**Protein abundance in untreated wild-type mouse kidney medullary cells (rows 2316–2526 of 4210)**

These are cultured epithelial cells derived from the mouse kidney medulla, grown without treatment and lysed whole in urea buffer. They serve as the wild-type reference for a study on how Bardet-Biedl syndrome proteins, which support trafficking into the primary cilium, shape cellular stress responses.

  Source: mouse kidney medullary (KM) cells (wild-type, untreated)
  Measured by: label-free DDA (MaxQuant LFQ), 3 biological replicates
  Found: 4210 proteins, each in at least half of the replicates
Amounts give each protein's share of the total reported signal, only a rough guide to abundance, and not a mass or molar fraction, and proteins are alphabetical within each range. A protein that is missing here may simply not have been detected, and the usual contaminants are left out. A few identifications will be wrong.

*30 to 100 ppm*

| Symbol | Accession | Protein |
| --- | --- | --- |
| Abi1 | Q8CBW3 | Abl interactor 1 |
| Acad8 | Q9D7B6 | Isobutyryl-CoA dehydrogenase, mitochondrial |
| Acsf2 | Q8VCW8 | Medium-chain acyl-CoA ligase ACSF2, mitochondrial |
| Add3 | Q9QYB5 | Gamma-adducin |
| Adgrg1 | Q8K209 | Adhesion G-protein coupled receptor G1 |
| Aldh3a2 | P47740 | Aldehyde dehydrogenase family 3 member A2 |
| Amot | Q8VHG2 | Angiomotin |
| Anapc5 | Q8BTZ4 | Anaphase-promoting complex subunit 5 |
| Arfgap2 | Q99K28 | ADP-ribosylation factor GTPase-activating protein 2 |
| Arid1b | E9Q4N7 | AT-rich interactive domain-containing protein 1B |
| Arpin | Q9D0A3 | Arpin |
| Arpp19 | P56212 | cAMP-regulated phosphoprotein 19 |
| Casp3 | P70677 | Caspase-3 |
| Casp8 | O89110 | Caspase-8 |
| Cav1 | P49817 | Caveolin-1 |
| Cdc40 | Q9DC48 | Pre-mRNA-processing factor 17 |
| Chd3 | B1AR17 | Chromodomain helicase DNA binding protein 3 |
| Cobl | Q5NBX1 | Protein cordon-bleu |
| Cobll1 | Q3UMF0 | Cordon-bleu protein-like 1 |
| Cp | Q61147 | Ceruloplasmin |
| Dbi | P31786 | Acyl-CoA-binding protein |
| Ddi2 | A2ADY9 | Protein DDI1 homolog 2 |
| Denr | Q9CQJ6 | Density-regulated protein |
| Dhfr | P00375 | Dihydrofolate reductase |
| Ehmt1 | Q5DW34 | Histone-lysine N-methyltransferase EHMT1 |
| Eif1a | Q60872 | Eukaryotic translation initiation factor 1A |
| Exoc4 | O35382 | Exocyst complex component 4 |
| Fads2 | Q9Z0R9 | Acyl-CoA 6-desaturase |
| Faf1 | P54731 | FAS-associated factor 1 |
| Fam3c | Q91VU0 | Protein FAM3C |
| Fam91a1 | Q3UVG3 | Protein FAM91A1 |
| Fosl2 | P47930 | Fos-related antigen 2 |
| Get4 | Q9D1H7 | Golgi to ER traffic protein 4 homolog |
| Grhpr | Q91Z53 | Glyoxylate reductase/hydroxypyruvate reductase |
| Heatr3 | Q8BQM4 | HEAT repeat-containing protein 3 |
| Hmgcl | P38060 | Hydroxymethylglutaryl-CoA lyase, mitochondrial |
| Hook2 | Q7TMK6 | Protein Hook homolog 2 |
| Ints14 | Q8R3P6 | Integrator complex subunit 14 |
| Ints4 | Q8CIM8 | Integrator complex subunit 4 |
| Irf2bp1 | Q8R3Y8 | Interferon regulatory factor 2-binding protein 1 |
| Krr1 | Q8BGA5 | KRR1 small subunit processome component homolog |
| Leo1 | Q5XJE5 | RNA polymerase-associated protein LEO1 |
| Lig3 | P97386 | DNA ligase 3 |
| Lnpep | Q8C129 | Leucyl-cystinyl aminopeptidase |
| Lypla2 | Q9WTL7 | Acyl-protein thioesterase 2 |
| Lyrm4 | Q8K215 | LYR motif-containing protein 4 |
| Mavs | Q8VCF0 | Mitochondrial antiviral-signaling protein |
| Mlec | Q6ZQI3 | Malectin |
| Mphosph6 | Q9D1Q1 | M-phase phosphoprotein 6 |
| Mrpl10 | Q3TBW2 | Large ribosomal subunit protein uL10m |
| Mta1 | Q8K4B0 | Metastasis-associated protein MTA1 |
| Napg | Q9CWZ7 | Gamma-soluble NSF attachment protein |
| Nckap1 | P28660 | Nck-associated protein 1 |
| Ndufaf7 | Q9CWG8 | Protein arginine methyltransferase NDUFAF7, mitochondrial |
| Ndufs7 | Q9DC70 | NADH dehydrogenase [ubiquinone] iron-sulfur protein 7, mitochondrial |
| Nek7 | Q9ES74 | Serine/threonine-protein kinase Nek7 |
| Nelfcd | Q922L6 | Negative elongation factor D |
| Nit1 | Q8VDK1 | Deaminated glutathione amidase |
| Nom1 | Q3UFM5 | Nucleolar MIF4G domain-containing protein 1 |
| Npepl1 | Q6NSR8 | Probable aminopeptidase NPEPL1 |
| Nrbp1 | Q99J45 | Nuclear receptor-binding protein |
| Nudcd3 | Q8R1N4 | NudC domain-containing protein 3 |
| Nudt5 | Q9JKX6 | ADP-sugar pyrophosphatase |
| Oxsm | Q9D404 | 3-oxoacyl-[acyl-carrier-protein] synthase, mitochondrial |
| Paip1 | Q8VE62 | Polyadenylate-binding protein-interacting protein 1 |
| Pc | Q05920 | Pyruvate carboxylase, mitochondrial |
| Pcmt1 | P23506 | Protein-L-isoaspartate(D-aspartate) O-methyltransferase |
| Pcyt1a | P49586 | Choline-phosphate cytidylyltransferase A |
| Pex1 | Q5BL07 | Peroxisomal ATPase PEX1 |
| Pgm1 | Q9D0F9 | Phosphoglucomutase-1 |
| Pgp | Q8CHP8 | Glycerol-3-phosphate phosphatase |
| Pgs1 | Q8BHF7 | CDP-diacylglycerol--glycerol-3-phosphate 3-phosphatidyltransferase, mitochondrial |
| Phf3 | B2RQG2 | PHD finger protein 3 |
| Pin4 | Q9CWW6 | Peptidyl-prolyl cis-trans isomerase NIMA-interacting 4 |
| Plcb3 | P51432 | 1-phosphatidylinositol 4,5-bisphosphate phosphodiesterase beta-3 |
| Plpbp | Q9Z2Y8 | Pyridoxal phosphate homeostasis protein |
| Pole3 | Q9JKP7 | DNA polymerase epsilon subunit 3 |
| Polr2d | Q9D7M8 | DNA-directed RNA polymerase II subunit RPB4 |
| Pphln1 | Q8K2H1 | Periphilin-1 |
| Ppif | Q99KR7 | Peptidyl-prolyl cis-trans isomerase F, mitochondrial |
| Ppp1r14b | Q62084 | Protein phosphatase 1 regulatory subunit 14B |
| Ppp1r2 | Q9DCL8 | Protein phosphatase inhibitor 2 |
| Prim2 | P33610 | DNA primase large subunit |
| Prkra | Q9WTX2 | Interferon-inducible double-stranded RNA-dependent protein kinase activator A |
| Prodh | Q9WU79 | Proline dehydrogenase 1, mitochondrial |
| Prpsap1 | Q9D0M1 | Phosphoribosyl pyrophosphate synthase-associated protein 1 |
| Rbm19 | Q8R3C6 | Probable RNA-binding protein 19 |
| Rdh10 | Q8VCH7 | Retinol dehydrogenase 10 |
| Rexo4 | Q6PAQ4 | RNA exonuclease 4 |
| Rpf1 | Q7TND5 | Ribosome production factor 1 |
| Rrm2 | P11157 | Ribonucleoside-diphosphate reductase subunit M2 |
| Runx1 | Q03347 | Runt-related transcription factor 1 |
| Scamp3 | O35609 | Secretory carrier-associated membrane protein 3 |
| Sdr39u1 | Q5M8N4 | Epimerase family protein SDR39U1 |
| Serf2/Serf1 | P84102 | Small EDRK-rich factor 2 |
| Slc7a5 | Q9Z127 | Large neutral amino acids transporter small subunit 1 |
| Spart | Q8R1X6 | Spartin |
| Specc1l | Q2KN98 | Cytospin-A |
| Srpra | Q9DBG7 | Signal recognition particle receptor subunit alpha |
| Steap2 | Q8BWB6 | Metalloreductase STEAP2 |
| Tbcb | Q9D1E6 | Tubulin-folding cofactor B |
| Tbrg4 | Q91YM4 | FAST kinase domain-containing protein 4 |
| Tcf25 | Q8R3L2 | Ribosome quality control complex subunit TCF25 |
| Tm9sf2 | P58021 | Transmembrane 9 superfamily member 2 |
| Tnpo2 | Q99LG2 | Transportin-2 |
| Tollip | Q9QZ06 | Toll-interacting protein |
| Ubxn7 | Q6P5G6 | UBX domain-containing protein 7 |
| Uchl1 | Q9R0P9 | Ubiquitin carboxyl-terminal hydrolase isozyme L1 |
| Unc119b | Q8C4B4 | Protein unc-119 homolog B |
| Vac14 | Q80WQ2 | Protein VAC14 homolog |
| Vps26b | Q8C0E2 | Vacuolar protein sorting-associated protein 26B |
| Vps4b | P46467 | Vacuolar protein sorting-associated protein 4B |
| Wapl | Q65Z40 | Wings apart-like protein homolog |
| Washc5 | Q8C2E7 | WASH complex subunit 5 |
| Xpnpep3 | B7ZMP1 | Xaa-Pro aminopeptidase 3 |
| Xrcc6 | P23475 | X-ray repair cross-complementing protein 6 |
| Zc3h15 | Q3TIV5 | Zinc finger CCCH domain-containing protein 15 |
| Zfp36l2 | P23949 | mRNA decay activator protein ZFP36L2 |

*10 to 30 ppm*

| Gene | Protein id | Description |
| --- | --- | --- |
| Agrn | A2ASQ1 | Agrin |
| Apbb2 | Q9DBR4 | Amyloid beta precursor protein binding family B member 2 |
| Arhgef16 | Q3U5C8 | Rho guanine nucleotide exchange factor 16 |
| Arhgef5 | E9Q7D5 | Rho guanine nucleotide exchange factor 5 |
| Babam2 | Q8K3W0 | BRISC and BRCA1-A complex member 2 |
| Bax | Q07813 | Apoptosis regulator BAX |
| Brd7 | O88665 | Bromodomain-containing protein 7 |
| Bzw2 | Q91VK1 | eIF5-mimic protein 1 |
| Cab39 | Q06138 | Calcium-binding protein 39 |
| Carnmt1 | Q80UY1 | Carnosine N-methyltransferase |
| Ccdc6 | D3YZP9 | Coiled-coil domain-containing protein 6 |
| Ccn2 | P29268 | CCN family member 2 |
| Cdk5rap3 | Q99LM2 | CDK5 regulatory subunit-associated protein 3 |
| Crk | Q64010 | Adapter molecule crk |
| Dag1 | Q62165 | Dystroglycan 1 |
| Dbr1 | Q923B1 | Lariat debranching enzyme |
| Dhx32 | Q8BZS9 | Putative pre-mRNA-splicing factor ATP-dependent RNA helicase DHX32 |
| Dnajb6 | O54946 | DnaJ homolog subfamily B member 6 |
| Drap1 | Q9D6N5 | Dr1-associated corepressor |
| Dym | Q8CHY3 | Dymeclin |
| Eci2 | Q9WUR2 | Enoyl-CoA delta isomerase 2 |
| Eif1ad | Q3THJ3 | Probable RNA-binding protein EIF1AD |
| Ep300 | B2RWS6 | Histone acetyltransferase p300 |
| Epb41 | P48193 | Protein 4.1 |
| Epn2 | Q8CHU3 | Epsin-2 |
| Erbin | Q80TH2 | Erbin |
| Fahd1 | Q8R0F8 | Oxaloacetate tautomerase FAHD1, mitochondrial |
| Fkbp5 | Q64378 | Peptidyl-prolyl cis-trans isomerase FKBP5 |
| Fkbp8 | O35465 | Peptidyl-prolyl cis-trans isomerase FKBP8 |
| Galk2 | Q68FH4 | N-acetylgalactosamine kinase |
| Gcc2 | Q8CHG3 | GRIP and coiled-coil domain-containing protein 2 |
| Gga1 | Q8R0H9 | ADP-ribosylation factor-binding protein GGA1 |
| Gla | P51569 | Alpha-galactosidase A |
| Golga4 | Q91VW5 | Golgin subfamily A member 4 |
| Gopc | Q8BH60 | Golgi-associated PDZ and coiled-coil motif-containing protein |
| Gtf2b | P62915 | Transcription initiation factor IIB |
| Gulp1 | Q8K2A1 | PTB domain-containing engulfment adapter protein 1 |
| Htatsf1 | Q8BGC0 | 17S U2 SnRNP complex component HTATSF1 |
| Imp3 | Q921Y2 | U3 small nucleolar ribonucleoprotein protein IMP3 |
| Ints5 | Q8CHT3 | Integrator complex subunit 5 |
| Itga6 | Q61739 | Integrin alpha-6 |
| Lcn2 | P11672 | Neutrophil gelatinase-associated lipocalin |
| Lyplal1 | Q3UFF7 | Lysophospholipase-like protein 1 |
| Map3k20 | Q9ESL4 | Mitogen-activated protein kinase kinase kinase 20 |
| Mocs3 | A2BDX3 | Adenylyltransferase and sulfurtransferase MOCS3 |
| Mrpl21 | Q9D1N9 | Large ribosomal subunit protein bL21m |
| Mrpl27 | Q99N92 | Large ribosomal subunit protein bL27m |
| Mrpl40 | Q9Z2Q5 | Large ribosomal subunit protein mL40 |
| Mrpl44 | Q9CY73 | Large ribosomal subunit protein mL44 |
| Mrps18a | Q99N85 | Large ribosomal subunit protein mL66 |
| Naa20 | P61600 | N-alpha-acetyltransferase 20 |
| Ncbp3 | Q8BZR9 | Nuclear cap-binding protein subunit 3 |
| Nelfa | Q8BG30 | Negative elongation factor A |
| Nxt1 | Q9QZV9 | NTF2-related export protein 1 |
| Pbrm1 | Q8BSQ9 | Protein polybromo-1 |
| Pecr | Q99MZ7 | Peroxisomal trans-2-enoyl-CoA reductase |
| Pfkp | Q9WUA3 | ATP-dependent 6-phosphofructokinase, platelet type |
| Phax | Q9JJT9 | Phosphorylated adapter RNA export protein |
| Phldb1 | Q6PDH0 | Pleckstrin homology-like domain family B member 1 |
| Plekhf1 | Q3TB82 | Pleckstrin homology domain-containing family F member 1 |
| Polr2l | P62876 | DNA-directed RNA polymerases I, II, and III subunit RPABC5 |
| Pop7 | Q9DCH2 | Ribonuclease P protein subunit p20 |
| Ppan | Q91YU8 | Suppressor of SWI4 1 homolog |
| Ppp1cc | P63087 | Serine/threonine-protein phosphatase PP1-gamma catalytic subunit |
| Ppp1r9b | Q6R891 | Neurabin-2 |
| Ppp4r1 | Q8K2V1 | Serine/threonine-protein phosphatase 4 regulatory subunit 1 |
| Ptprk | P35822 | Receptor-type tyrosine-protein phosphatase kappa |
| Ptrh1 | Q8BW00 | Probable peptidyl-tRNA hydrolase |
| Rbbp5 | Q8BX09 | Retinoblastoma-binding protein 5 |
| Rbm27 | Q5SFM8 | RNA-binding protein 27 |
| Rpl7l1 | Q9D8M4 | Large ribosomal subunit protein uL30-like 1 |
| Rrp1 | P56183 | Ribosomal RNA processing protein 1 homolog A |
| Scyl2 | Q8CFE4 | SCY1-like protein 2 |
| Sh3bp4 | Q921I6 | SH3 domain-binding protein 4 |
| Sipa1l3 | G3X9J0 | Signal-induced proliferation-associated 1-like protein 3 |
| Sltm | Q8CH25 | SAFB-like transcription modulator |
| Smarcad1 | Q04692 | SWI/SNF-related matrix-associated actin-dependent regulator of chromatin subfamily A containing DEAD/H box 1 |
| Snx4 | Q91YJ2 | Sorting nexin-4 |
| Spats2 | Q8K1N4 | Spermatogenesis-associated serine-rich protein 2 |
| Stk4 | Q9JI11 | Serine/threonine-protein kinase 4 |
| Suz12 | Q80U70 | Polycomb protein Suz12 |
| Tbc1d1 | Q60949 | TBC1 domain family member 1 |
| Thyn1 | Q91YJ3 | Thymocyte nuclear protein 1 |
| Tkfc | Q8VC30 | Triokinase/FMN cyclase |
| Tmem214 | Q8BM55 | Transmembrane protein 214 |
| Txndc9 | Q9CQ79 | Thioredoxin domain-containing protein 9 |
| Ube4b | Q9ES00 | Ubiquitin conjugation factor E4 B |
| Uck2 | Q99PM9 | Uridine-cytidine kinase 2 |
| Utp20 | Q5XG71 | Small subunit processome component 20 homolog |
| Wdr46 | Q9Z0H1 | WD repeat-containing protein 46 |
| Wnk1 | P83741 | Serine/threonine-protein kinase WNK1 |
| Zpr1 | Q62384 | Zinc finger protein ZPR1 |
| Zwint | Q9CQU5 | Outer kinetochore KNL1 complex subunit ZWINT |